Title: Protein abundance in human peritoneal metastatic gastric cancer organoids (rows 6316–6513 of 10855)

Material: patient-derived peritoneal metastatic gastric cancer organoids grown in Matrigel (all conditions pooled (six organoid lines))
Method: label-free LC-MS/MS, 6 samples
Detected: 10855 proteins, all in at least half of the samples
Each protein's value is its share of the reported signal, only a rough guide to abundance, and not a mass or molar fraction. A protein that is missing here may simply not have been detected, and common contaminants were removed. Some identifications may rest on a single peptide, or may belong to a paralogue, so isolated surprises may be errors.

6316. GMIP – GEM-interacting protein: 12 ppm
6317. PLXNA2 – Plexin-A2: 12 ppm, seen in 5 of 6
6318. TNIP1 – TNFAIP3-interacting protein 1: 12 ppm
6319. TBC1D20 – TBC1 domain family member 20: 12 ppm
6320. MTR – Methionine synthase: 12 ppm
6321. ESCO1 – N-acetyltransferase ESCO1: 12 ppm
6322. FZD6 – Frizzled-6: 12 ppm
6323. CLDN2 – Claudin-2: 12 ppm, seen in 4 of 6
6324. CDC6 – Cell division control protein 6 homolog: 12 ppm
6325. PPM1M – Protein phosphatase 1M: 12 ppm, seen in 5 of 6
6326. GPATCH1 – G patch domain-containing protein 1: 12 ppm
6327. MTMR2 – Phosphatidylinositol-3,5-bisphosphate 3-phosphatase MTMR2: 12 ppm
6328. HAUS5 – HAUS augmin-like complex subunit 5: 12 ppm
6329. WDR45 – WD repeat domain phosphoinositide-interacting protein 4: 12 ppm
6330. KIDINS220 – Kinase D-interacting substrate of 220 kDa: 12 ppm
6331. PPP1R11 – E3 ubiquitin-protein ligase PPP1R11: 12 ppm
6332. RBM41 – RNA-binding protein 41: 12 ppm
6333. TMEM9 – Proton-transporting V-type ATPase complex assembly regulator TMEM9: 12 ppm
6334. SETD1A – Histone-lysine N-methyltransferase SETD1A: 12 ppm
6335. MAU2 – MAU2 chromatid cohesion factor homolog: 12 ppm
6336. PRKAB1 – 5'-AMP-activated protein kinase subunit beta-1: 12 ppm
6337. SH3YL1 – SH3 domain-containing YSC84-like protein 1: 12 ppm
6338. CEBPB – CCAAT/enhancer-binding protein beta: 12 ppm
6339. LATS2 – Serine/threonine-protein kinase LATS2: 12 ppm
6340. ACSM2B – Acyl-coenzyme A synthetase ACSM2B, mitochondrial: 12 ppm
6341. SERINC5 – Serine incorporator 5: 12 ppm
6342. NSMCE1 – Non-structural maintenance of chromosomes element 1 homolog: 12 ppm
6343. IRGC – Interferon-inducible GTPase 5: 12 ppm
6344. INO80B – INO80 complex subunit B: 12 ppm
6345. KIF5A – Kinesin heavy chain isoform 5A: 12 ppm
6346. ABHD6 – Monoacylglycerol lipase ABHD6: 12 ppm
6347. MAPK9 – Mitogen-activated protein kinase 9: 12 ppm
6348. PHF2 – Lysine-specific demethylase PHF2: 12 ppm
6349. CLK3 – Dual specificity protein kinase CLK3: 12 ppm
6350. TARBP1 – tRNA (guanosine(18)-2'-O)-methyltransferase TARBP1: 12 ppm
6351. SVIP – Small VCP/p97-interacting protein: 12 ppm
6352. ACBD6 – Acyl-CoA-binding domain-containing protein 6: 12 ppm
6353. PI4KB – Phosphatidylinositol 4-kinase beta: 12 ppm
6354. TM4SF1 – Transmembrane 4 L6 family member 1: 12 ppm, seen in 5 of 6
6355. FHOD1 – FH1/FH2 domain-containing protein 1: 12 ppm
6356. POLR3K – DNA-directed RNA polymerase III subunit RPC10: 12 ppm
6357. GALNT10 – Polypeptide N-acetylgalactosaminyltransferase 10: 12 ppm
6358. UQCR11 – Cytochrome b-c1 complex subunit 10: 12 ppm
6359. DPYSL3 – Dihydropyrimidinase-related protein 3: 12 ppm
6360. EIF2AK1 – Eukaryotic translation initiation factor 2-alpha kinase 1: 12 ppm
6361. IL13RA1 – Interleukin-13 receptor subunit alpha-1: 12 ppm
6362. MYEF2 – Myelin expression factor 2: 12 ppm, seen in 5 of 6
6363. FAM83F – Protein FAM83F: 12 ppm
6364. MATCAP2 – Putative tyrosine carboxypeptidase MATCAP2: 12 ppm, seen in 4 of 6
6365. PPM1H – Protein phosphatase 1H: 12 ppm
6366. TUBGCP6 – Gamma-tubulin complex component 6: 12 ppm
6367. TENT2 – Poly(A) RNA polymerase GLD2: 12 ppm
6368. SPRYD3 – SPRY domain-containing protein 3: 12 ppm
6369. VIPAS39 – Spermatogenesis-defective protein 39 homolog: 12 ppm
6370. DNAJB4 – DnaJ homolog subfamily B member 4: 12 ppm
6371. TEN1 – CST complex subunit TEN1: 12 ppm
6372. PDE8A – High affinity cAMP-specific and IBMX-insensitive 3',5'-cyclic phosphodiesterase 8A: 12 ppm
6373. TRMT44 – Probable tRNA (uracil-O(2)-)-methyltransferase: 12 ppm
6374. ZNF609 – Zinc finger protein 609: 12 ppm
6375. AMIGO2 – Amphoterin-induced protein 2: 12 ppm
6376. SACS – Sacsin: 12 ppm
6377. ACACB – Acetyl-CoA carboxylase 2: 12 ppm, seen in 5 of 6
6378. DHX32 – Putative pre-mRNA-splicing factor ATP-dependent RNA helicase DHX32: 12 ppm
6379. HERPUD2 – Homocysteine-responsive endoplasmic reticulum-resident ubiquitin-like domain member 2 protein: 12 ppm
6380. ROR1 – Inactive tyrosine-protein kinase transmembrane receptor ROR1: 12 ppm, seen in 5 of 6
6381. FBXL13 – F-box and leucine-rich repeat protein 13: 12 ppm, seen in 4 of 6
6382. ARIH2 – E3 ubiquitin-protein ligase ARIH2: 12 ppm
6383. DVL3 – Segment polarity protein dishevelled homolog DVL-3: 12 ppm
6384. AKAP12 – A-kinase anchor protein 12: 12 ppm
6385. BEND3 – BEN domain-containing protein 3: 12 ppm
6386. TNRC6B – Trinucleotide repeat-containing gene 6B protein: 12 ppm
6387. UBE2G1 – Ubiquitin-conjugating enzyme E2 G1: 12 ppm
6388. DPH1 – 2-(3-amino-3-carboxypropyl)histidine synthase subunit 1: 12 ppm
6389. AP1S3 – AP-1 complex subunit sigma-3: 12 ppm
6390. NBR1 – Next to BRCA1 gene 1 protein: 12 ppm
6391. CDK2AP1 – Cyclin-dependent kinase 2-associated protein 1: 12 ppm
6392. CCNB2 – G2/mitotic-specific cyclin-B2: 12 ppm
6393. PAPOLG – Poly(A) polymerase gamma: 12 ppm
6394. ZNF330 – Zinc finger protein 330: 12 ppm
6395. EIF2AK4 – eIF-2-alpha kinase GCN2: 12 ppm
6396. RFX3 – Transcription factor RFX3: 12 ppm
6397. ADAMTSL4 – ADAMTS-like protein 4: 12 ppm
6398. TMEM185B – Transmembrane protein 185B: 12 ppm
6399. TMEM147 – BOS complex subunit TMEM147: 12 ppm
6400. TWNK – Twinkle mtDNA helicase: 12 ppm
6401. LFNG – Beta-1,3-N-acetylglucosaminyltransferase lunatic fringe: 12 ppm
6402. NFRKB – Nuclear factor related to kappa-B-binding protein: 12 ppm
6403. SPO11 – Meiotic recombination protein SPO11: 12 ppm, seen in 5 of 6
6404. PDZK1 – Na(+)/H(+) exchange regulatory cofactor NHE-RF3: 12 ppm
6405. HUS1 – Checkpoint protein HUS1: 12 ppm
6406. OTUD6B – Deubiquitinase OTUD6B: 12 ppm
6407. TPBG – Trophoblast glycoprotein: 12 ppm, seen in 5 of 6
6408. WDR62 – WD repeat-containing protein 62: 12 ppm
6409. RNF31 – E3 ubiquitin-protein ligase RNF31: 12 ppm
6410. DPH5 – Diphthine methyl ester synthase: 12 ppm
6411. DOT1L – Histone-lysine N-methyltransferase, H3 lysine-79 specific: 12 ppm
6412. EIF2AK3 – Eukaryotic translation initiation factor 2-alpha kinase 3: 12 ppm
6413. DMXL1 – DmX-like protein 1: 12 ppm
6414. IFT25 – Intraflagellar transport protein 25 homolog: 12 ppm
6415. SCD5 – Stearoyl-CoA desaturase 5: 12 ppm, seen in 5 of 6
6416. FAM120B – Constitutive coactivator of peroxisome proliferator-activated receptor gamma: 12 ppm
6417. FOSL2 – Fos-related antigen 2: 12 ppm
6418. USF2 – Upstream stimulatory factor 2: 12 ppm
6419. HOOK3 – Protein Hook homolog 3: 12 ppm
6420. ATP2A3 – Sarcoplasmic/endoplasmic reticulum calcium ATPase 3: 12 ppm
6421. SMCO4 – Single-pass membrane and coiled-coil domain-containing protein 4: 12 ppm, seen in 5 of 6
6422. RNF113A – E3 ubiquitin-protein ligase RNF113A: 12 ppm
6423. PPM1L – Protein phosphatase 1L: 12 ppm
6424. RFFL – E3 ubiquitin-protein ligase rififylin: 12 ppm
6425. LMF1 – Lipase maturation factor 1: 12 ppm
6426. SENP8 – Sentrin-specific protease 8: 12 ppm
6427. DNAJC15 – DnaJ homolog subfamily C member 15: 12 ppm
6428. UBP1 – Upstream-binding protein 1: 12 ppm
6429. MGAT3 – Beta-1,4-mannosyl-glycoprotein 4-beta-N-acetylglucosaminyltransferase: 12 ppm, seen in 5 of 6
6430. BLTP2 – Bridge-like lipid transfer protein family member 2: 12 ppm
6431. MAP1A – Microtubule-associated protein 1A: 12 ppm
6432. RNASEL – 2-5A-dependent ribonuclease: 12 ppm
6433. SENP6 – Sentrin-specific protease 6: 12 ppm
6434. ANAPC16 – Anaphase-promoting complex subunit 16: 12 ppm
6435. ZNF24 – Zinc finger protein 24: 12 ppm
6436. SEMA4G – Semaphorin-4G: 12 ppm
6437. OTUB2 – Ubiquitin thioesterase OTUB2: 12 ppm
6438. PPP1R12C – Protein phosphatase 1 regulatory subunit 12C: 12 ppm
6439. SLC39A9 – Zinc transporter ZIP9: 12 ppm
6440. CWC25 – Pre-mRNA-splicing factor CWC25 homolog: 12 ppm
6441. C15orf40 – UPF0235 protein C15orf40: 12 ppm
6442. LAMA4 – Laminin subunit alpha-4: 12 ppm
6443. DAB2 – Disabled homolog 2: 12 ppm
6444. MTMR6 – Phosphatidylinositol-3,5-bisphosphate 3-phosphatase MTMR6: 12 ppm
6445. FOSL1 – Fos-related antigen 1: 12 ppm
6446. PPP1R3D – Protein phosphatase 1 regulatory subunit 3D: 12 ppm
6447. F8A1 – 40-kDa huntingtin-associated protein: 12 ppm
6448. BRAP – BRCA1-associated protein: 12 ppm
6449. DNAH11 – Dynein axonemal heavy chain 11: 12 ppm
6450. ATG13 – Autophagy-related protein 13: 12 ppm
6451. MCF2 – Proto-oncogene DBL: 12 ppm, seen in 5 of 6
6452. ZDHHC6 – Palmitoyltransferase ZDHHC6: 12 ppm
6453. XPO6 – Exportin-6: 12 ppm
6454. MED30 – Mediator of RNA polymerase II transcription subunit 30: 12 ppm
6455. FHL1 – Four and a half LIM domains protein 1: 11 ppm
6456. GBP1 – Guanylate-binding protein 1: 11 ppm
6457. MIGA2 – Mitoguardin 2: 11 ppm
6458. FIGNL1 – Fidgetin-like protein 1: 11 ppm
6459. SGMS1 – Phosphatidylcholine:ceramide cholinephosphotransferase 1: 11 ppm
6460. ERICH1 – Glutamate-rich protein 1: 11 ppm
6461. TLCD3A – TLC domain-containing protein 3A: 11 ppm
6462. AP3M2 – AP-3 complex subunit mu-2: 11 ppm
6463. STARD3NL – STARD3 N-terminal-like protein: 11 ppm
6464. MINDY3 – Ubiquitin carboxyl-terminal hydrolase MINDY-3: 11 ppm
6465. MEN1 – Menin: 11 ppm
6466. RHBDF2 – Inactive rhomboid protein 2: 11 ppm
6467. GINS1 – DNA replication complex GINS protein PSF1: 11 ppm
6468. ZNF451 – E3 SUMO-protein ligase ZNF451: 11 ppm
6469. KIF20A – Kinesin-like protein KIF20A: 11 ppm
6470. SORBS3 – Vinexin: 11 ppm
6471. ASB9 – Ankyrin repeat and SOCS box protein 9: 11 ppm
6472. FAM83G – Protein FAM83G: 11 ppm
6473. ATP7B – Copper-transporting ATPase 2: 11 ppm
6474. TRAK1 – Trafficking kinesin-binding protein 1: 11 ppm, seen in 5 of 6
6475. NFIB – Nuclear factor 1 B-type: 11 ppm
6476. RBM38 – RNA-binding protein 38: 11 ppm
6477. UIMC1 – BRCA1-A complex subunit RAP80: 11 ppm
6478. THUMPD2 – U6 snRNA (guanine-N(2))-methyltransferase THUMPD2: 11 ppm
6479. IFIT2 – Interferon-induced protein with tetratricopeptide repeats 2: 11 ppm, seen in 5 of 6
6480. NKTR – NK-tumor recognition protein: 11 ppm
6481. GPN1 – GPN-loop GTPase 1: 11 ppm
6482. TMEM51 – Transmembrane protein 51: 11 ppm
6483. WDR6 – tRNA (34-2'-O)-methyltransferase regulator WDR6: 11 ppm
6484. HAUS4 – HAUS augmin-like complex subunit 4: 11 ppm
6485. DUS1L – tRNA-dihydrouridine(16/17) synthase [NAD(P)(+)]-like: 11 ppm
6486. KIFAP3 – Kinesin-associated protein 3: 11 ppm
6487. SLPI – Antileukoproteinase: 11 ppm, seen in 5 of 6
6488. CHKB – Choline/ethanolamine kinase: 11 ppm
6489. MTFR1L – Mitochondrial fission regulator 1-like: 11 ppm
6490. RAD54B – DNA repair and recombination protein RAD54B: 11 ppm, seen in 5 of 6
6491. MELK – Maternal embryonic leucine zipper kinase: 11 ppm
6492. B3GNT8 – UDP-GlcNAc:betaGal beta-1,3-N-acetylglucosaminyltransferase 8: 11 ppm, seen in 5 of 6
6493. YPEL5 – Protein yippee-like 5: 11 ppm
6494. INTS15 – Integrator complex subunit 15: 11 ppm
6495. CNTN1 – Contactin-1: 11 ppm
6496. DGKE – Diacylglycerol kinase epsilon: 11 ppm
6497. EXO1 – Exonuclease 1: 11 ppm, seen in 5 of 6
6498. SLC26A6 – Solute carrier family 26 member 6: 11 ppm
6499. ZFC3H1 – Zinc finger C3H1 domain-containing protein: 11 ppm
6500. ERBB3 – Receptor tyrosine-protein kinase erbB-3: 11 ppm
6501. IFI27 – Interferon alpha-inducible protein 27, mitochondrial: 11 ppm, seen in 5 of 6
6502. PCMTD1 – Protein-L-isoaspartate O-methyltransferase domain-containing protein 1: 11 ppm
6503. AVEN – Cell death regulator Aven: 11 ppm
6504. IDUA – Alpha-L-iduronidase: 11 ppm
6505. CHD6 – Chromodomain-helicase-DNA-binding protein 6: 11 ppm
6506. GGA2 – ADP-ribosylation factor-binding protein GGA2: 11 ppm
6507. SLC5A3 – Sodium/myo-inositol cotransporter: 11 ppm
6508. MBTPS2 – Membrane-bound transcription factor site-2 protease: 11 ppm
6509. AKAP10 – A-kinase anchor protein 10, mitochondrial: 11 ppm
6510. ZNF106 – Zinc finger protein 106: 11 ppm
6511. RECQL5 – ATP-dependent DNA helicase Q5: 11 ppm
6512. TLK2 – Serine/threonine-protein kinase tousled-like 2: 11 ppm
6513. TIMELESS – Protein timeless homolog: 11 ppm